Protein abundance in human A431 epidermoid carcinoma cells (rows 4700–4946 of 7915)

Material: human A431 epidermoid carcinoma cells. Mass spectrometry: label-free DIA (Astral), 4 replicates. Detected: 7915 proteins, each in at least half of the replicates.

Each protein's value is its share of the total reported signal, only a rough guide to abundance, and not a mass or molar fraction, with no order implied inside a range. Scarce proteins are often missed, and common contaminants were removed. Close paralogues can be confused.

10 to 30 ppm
Malonate--CoA ligase ACSF3, mitochondrial (ACSF3); Arf-GAP with GTPase, ANK repeat and PH domain-containing protein 2 (AGAP2); Guanidino acid hydrolase, mitochondrial (AGMAT); Transcription factor Gibbin (AHDC1); AKT-interacting protein (AKTIP); Annexin A9 (ANXA9); AP-1 complex-associated regulatory protein (AP1AR); Arf-GAP with Rho-GAP domain, ANK repeat and PH domain-containing protein 1 (ARAP1); Rho guanine nucleotide exchange factor 10 (ARHGEF10); E3 ubiquitin-protein ligase ARIH2 (ARIH2); LisH domain-containing protein ARMC9 (ARMC9); Beta-arrestin-1 (ARRB1); Set1/Ash2 histone methyltransferase complex subunit ASH2 (ASH2L); Autophagy-related protein 101 (ATG101); Serine-protein kinase ATM (ATM); Polyamine-transporting ATPase 13A3 (ATP13A3); V-type proton ATPase 116 kDa subunit a 2 (ATP6V0A2); Aurora kinase B (AURKB); Beta-1,3-galactosyltransferase 6 (B3GALT6); BRISC and BRCA1-A complex member 1 (BABAM1); Bcl2-associated agonist of cell death (BAD); BAG family molecular chaperone regulator 5 (BAG5); B-cell CLL/lymphoma 7 protein family member A (BCL7A); Beclin-1 (BECN1); Biogenesis of lysosome-related organelles complex 1 subunit 4 (BLOC1S4); Protein Njmu-R1 (C17orf75); Uncharacterized protein C1orf198 (C1orf198).
Splicing factor Cactin (CACTIN); Caskin-2 (CASKIN2); Chromobox protein homolog 8 (CBX8); Girdin (CCDC88A); Cyclin-A2 (CCNA2); Cytidine deaminase (CDA); M-phase inducer phosphatase 3 (CDC25C); Cell division cycle 7-related protein kinase (CDC7); Histone H3-like centromeric protein A (CENPA); Chromodomain-helicase-DNA-binding protein 3 (CHD3); Chromodomain-helicase-DNA-binding protein 8 (CHD8); Inhibitor of nuclear factor kappa-B kinase subunit alpha (CHUK); CCR4-NOT transcription complex subunit 4 (CNOT4); CCR4-NOT transcription complex subunit 8 (CNOT8); Cordon-bleu protein-like 1 (COBLL1); Ubiquinone biosynthesis O-methyltransferase, mitochondrial (COQ3); Cytoplasmic tRNA 2-thiolation protein 1 (CTU1); ATP-dependent DNA helicase DDX31 (DDX31); Probable ATP-dependent RNA helicase DDX59 (DDX59); Sphingolipid delta(4)-desaturase DES1 (DEGS1); Derlin-3 (DERL3/DERL2); DnaJ homolog subfamily C member 16 (DNAJC16); DnaJ homolog subfamily C member 17 (DNAJC17); Dynamin-binding protein (DNMBP); Dedicator of cytokinesis protein 1 (DOCK1); tRNA-uridine aminocarboxypropyltransferase 2 (DTWD2); Dymeclin (DYM).
Dual specificity tyrosine-phosphorylation-regulated kinase 1A (DYRK1A); ER degradation-enhancing alpha-mannosidase-like protein 3 (EDEM3); Histone-lysine N-methyltransferase EHMT2 (EHMT2); Band 4.1-like protein 5 (EPB41L5); Ephrin type-B receptor 2 (EPHB2); Epsin-3 (EPN3); DNA excision repair protein ERCC-5 (ERCC5); Exostosin-2 (EXT2); Acyl-CoA (8-3)-desaturase (FADS1); Protein FAM177A1 (FAM177A1); F-box only protein 30 (FBXO30); F-BAR domain only protein 2 (FCHO2); Fidgetin-like protein 1 (FIGNL1); Fibronectin type-III domain-containing protein 3A (FNDC3A); 40S small subunit processome assembly factor 1 (FSAF1); FXYD domain-containing ion transport regulator 3 (FXYD3); Polypeptide N-acetylgalactosaminyltransferase 1 (GALNT1); Vitamin K-dependent gamma-carboxylase (GGCX); D-glucuronyl C5-epimerase (GLCE); Glycosyltransferase 8 domain-containing protein 1 (GLT8D1); Geminin (GMNN); Vesicle transport protein GOT1B (GOLT1B); Gephyrin (GPHN); G-protein-signaling modulator 2 (GPSM2); Glutathione S-transferase Mu 4 (GSTM4); General transcription factor IIH subunit 1 (GTF2H1); 5-taurinomethyluridine-[tRNA] synthase subunit GTPB3, mitochondrial (GTPBP3).
Translation factor GUF1, mitochondrial (GUF1); Adenosine 5'-monophosphoramidase HINT3 (HINT3); Helicase-like transcription factor (HLTF); BLOC-2 complex member HPS5 (HPS5); Isoamyl acetate-hydrolyzing esterase 1 homolog (IAH1); Interferon-related developmental regulator 2 (IFRD2); Integrator complex subunit 5 (INTS5); Integrator complex subunit 8 (INTS8); Bifunctional arginine demethylase and lysyl-hydroxylase JMJD6 (JMJD6); KN motif and ankyrin repeat domain-containing protein 2 (KANK2); Histone acetyltransferase KAT2A (KAT2A); Katanin p60 ATPase-containing subunit A1 (KATNA1); BTB/POZ domain-containing adapter for CUL3-mediated RhoA degradation protein 3 (KCTD10); BTB/POZ domain-containing protein KCTD3 (KCTD3); Kinesin-like protein KIF1B (KIF1B); Kelch-like protein 11 (KLHL11); Low density lipoprotein receptor adapter protein 1 (LDLRAP1); G-protein coupled receptor-associated protein LMBRD2 (LMBRD2); Phosphatidate phosphatase LPIN3 (LPIN3); Low-density lipoprotein receptor-related protein 8 (LRP8); Leucine-rich repeat-containing protein 42 (LRRC42); Volume-regulated anion channel subunit LRRC8A (LRRC8A); Metastasis-associated in colon cancer protein 1 (MACC1); MAD2L1-binding protein (MAD2L1BP); Dual specificity mitogen-activated protein kinase kinase 7 (MAP2K7); Mitogen-activated protein kinase kinase kinase 4 (MAP3K4); Nucleotidyltransferase MB21D2 (MB21D2).
MAPK regulated corepressor interacting protein 2 (MCRIP2); Mediator of RNA polymerase II transcription subunit 12 (MED12); Melanotransferrin (MELTF); Hepatocyte growth factor receptor (MET); RNA N(6)-adenosine-methyltransferase METTL16 (METTL16); Mitofusin-1 (MFN1); E3 ubiquitin-protein ligase MIB1 (MIB1); [F-actin]-monooxygenase MICAL2 (MICAL2); Calcium uptake protein 2, mitochondrial (MICU2); Mid1-interacting protein 1 (MID1IP1); Mitotic interactor and substrate of PLK1 (MISP); Protein MMS22-like (MMS22L); Myelin protein zero-like protein 2 (MPZL2); DNA mismatch repair protein Msh3 (MSH3); Mitochondrial fission process protein 1 (MTFP1); 5-taurinomethyluridine-[tRNA] synthase subunit MTO1, mitochondrial (MTO1); Methionine synthase (MTR); Unconventional myosin-XIX (MYO19); Unconventional myosin-Vb (MYO5B); N-alpha-acetyltransferase 30 (NAA30); N-acylneuraminate-9-phosphatase (NANP); Asparaginyl-tRNA synthetase (NARS2); NCK-interacting protein with SH3 domain (NCKIPSD); Nuclear distribution protein nudE homolog 1 (NDE1); Protein NDRG2 (NDRG2); Sialidase-1 (NEU1); Nischarin (NISCH).
Nucleolar protein 8 (NOL8); Nuclear exosome regulator NRDE2 (NRDE2); Nuclear valosin-containing protein-like (NVL); 2'-5'-oligoadenylate synthase-like protein (OASL); ORC ubiquitin ligase 1 (OBI1); ORM1-like protein 2 (ORMDL2); Oxysterol-binding protein-related protein 10 (OSBPL10); OTU domain-containing protein 7B (OTUD7B); Oxidation resistance protein 1 (OXR1); Serine/threonine-protein kinase PAK 6 (PAK6); Protein mono-ADP-ribosyltransferase PARP10 (PARP10); Peroxisomal ATPase PEX1 (PEX1); Phytanoyl-CoA dioxygenase, peroxisomal (PHYH); Progesterone-induced-blocking factor 1 (PIBF1); Phosphatidylinositol 4,5-bisphosphate 3-kinase catalytic subunit alpha isoform (PIK3CA); Membrane-associated tyrosine- and threonine-specific cdc2-inhibitory kinase (PKMYT1); Putative phospholipase B-like 2 (PLBD2); Plexin-A1 (PLXNA1); Pogo transposable element with KRAB domain (POGK); Protein O-glucosyltransferase 2 (POGLUT2); DNA-directed RNA polymerases I, II, and III subunit RPABC2 (POLR2F); DNA-directed RNA polymerase II subunit GRINL1A (POLR2M); Ribonuclease P protein subunit p20 (POP7); Liprin-alpha-3 (PPFIA3); Pre-mRNA-splicing factor 38B (PRPF38B); Testisin (PRSS21); Phosphoribosyltransferase domain-containing protein 1 (PRTFDC1).
Peroxiredoxin-like 2A (PRXL2A); Proteasome assembly chaperone 4 (PSMG4); Prostaglandin reductase 3 (PTGR3); Ras-related protein Rab-31 (RAB31); Rab5 GDP/GTP exchange factor (RABGEF1); Ral GTPase-activating protein subunit beta (RALGAPB); Probable arginine--tRNA ligase, mitochondrial (RARS2); RNA-binding protein 45 (RBM45); ATP-dependent DNA helicase Q5 (RECQL5); Serine/threonine-protein kinase RIO2 (RIOK2); Receptor-interacting serine/threonine-protein kinase 2 (RIPK2); RNA ligase 1 (RLIG1); RecQ-mediated genome instability protein 2 (RMI2); E3 ubiquitin-protein ligase RNF13 (RNF13); E3 ubiquitin-protein ligase RNF138 (RNF138); E3 ubiquitin-protein ligase RNF220 (RNF220); Ribosomal protein S6 kinase beta-2 (RPS6KB2); Histone deacetylase complex subunit SAP30 (SAP30); Myotubularin-related protein 5 (SBF1); Secernin-3 (SCRN3); Signal peptidase complex catalytic subunit SEC11C (SEC11C); Seizure 6-like protein 2 (SEZ6L2); SAGA-associated factor 29 (SGF29); Sphingosine-1-phosphate phosphatase 1 (SGPP1); Protein Shroom1 (SHROOM1); NAD-dependent protein deacylase sirtuin-6 (SIRT6); S-phase kinase-associated protein 2 (SKP2).
Mitochondrial ornithine transporter 1 (SLC25A15); Long-chain fatty acid transport protein 3 (SLC27A3); Proton-coupled zinc antiporter SLC30A5 (SLC30A5); Glucose-6-phosphate exchanger SLC37A2 (SLC37A2); Sodium/hydrogen exchanger 6 (SLC9A6); Histone-lysine N-methyltransferase SMYD3 (SMYD3); Helicase SRCAP (SRCAP); StAR-related lipid transfer protein 7, mitochondrial (STARD7); Starch-binding domain-containing protein 1 (STBD1); Striatin-interacting protein 1 (STRIP1); Syntaxin-10 (STX10); TAF6-like RNA polymerase II p300/CBP-associated factor-associated factor 65 kDa subunit 6L (TAF6L); TBC1 domain family member 25 (TBC1D25); TBC1 domain family member 2B (TBC1D2B); Transcription factor AP-2-delta (TFAP2D); Transcription factor AP-4 (TFAP4); Transforming growth factor beta-1 proprotein (TGFB1); Trimethylguanosine synthase (TGS1); Mitochondrial import inner membrane translocase subunit Tim29 (TIMM29); Transmembrane protein 14C (TMEM14C); Tumor necrosis factor alpha-induced protein 8 (TNFAIP8); TNFAIP3-interacting protein 1 (TNIP1); Tumor protein p63-regulated gene 1-like protein (TPRG1L); Trafficking protein particle complex subunit 12 (TRAPPC12); E3 ubiquitin-protein ligase TRIM11 (TRIM11); Transformation/transcription domain-associated protein (TRRAP); Tetratricopeptide repeat protein 38 (TTC38).
Tubby-related protein 3 (TULP3); Speckle targeted PIP5K1A-regulated poly(A) polymerase (TUT1); Ubiquitin-conjugating enzyme E2 E2 (UBE2E2); Uridine-cytidine kinase-like 1 (UCKL1); RING finger protein unkempt homolog (UNK); Upstream stimulatory factor 2 (USF2); Ubiquitin carboxyl-terminal hydrolase 13 (USP13); Ubiquitin carboxyl-terminal hydrolase 22 (USP22); UDP-glucuronic acid decarboxylase 1 (UXS1); Vacuolar protein sorting-associated protein 26C (VPS26C); Vacuolar protein-sorting-associated protein 36 (VPS36); Syndetin (VPS50); Vesicle transport through interaction with t-SNAREs homolog 1A (VTI1A); WD repeat-containing protein 54 (WDR54); GATOR2 complex protein WDR59 (WDR59); WD repeat-containing protein 76 (WDR76); WD repeat domain phosphoinositide-interacting protein 2 (WIPI2); Protein yippee-like 5 (YPEL5); Zinc finger CCCH domain-containing protein 7B (ZC3H7B); Zinc finger CCHC domain-containing protein 3 (ZCCHC3); Palmitoyltransferase ZDHHC5 (ZDHHC5); AN1-type zinc finger protein 1 (ZFAND1); Zinc finger MYM-type protein 3 (ZMYM3); Zinc finger protein 346 (ZNF346); Zinc finger protein 384 (ZNF384); Zinc finger protein 385A (ZNF385A); Zinc finger protein 512 (ZNF512).
Zinc finger protein 830 (ZNF830); NFX1-type zinc finger-containing protein 1 (ZNFX1); Box C/D snoRNA protein 1 (ZNHIT6); Protein zwilch homolog (ZWILCH).